== anxa1.3, Annexin, Xenopus tropicalis ==

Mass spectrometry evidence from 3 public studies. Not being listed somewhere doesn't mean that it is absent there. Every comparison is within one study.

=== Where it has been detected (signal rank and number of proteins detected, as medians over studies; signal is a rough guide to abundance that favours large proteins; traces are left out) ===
stratum corneum [rank 90 of 290 (1 study)]
toe tip [rank 650 of 2300 (1 study)]
toe tip with claw [rank 740 of 2100 (1 study)]
back skin [rank 1000 of 2100 (1 study)]

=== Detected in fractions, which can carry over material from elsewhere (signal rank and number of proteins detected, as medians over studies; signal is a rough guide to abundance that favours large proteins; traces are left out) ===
skin, stratum corneum [rank 87 of 1200 (1 study)]

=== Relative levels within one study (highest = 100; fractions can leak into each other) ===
toe tip 100, toe tip with claw 65, back skin 21

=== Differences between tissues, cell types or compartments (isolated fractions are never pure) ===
Xenopus tropicalis | clawed inner toe tips vs back skin | 2.6x higher (n=3)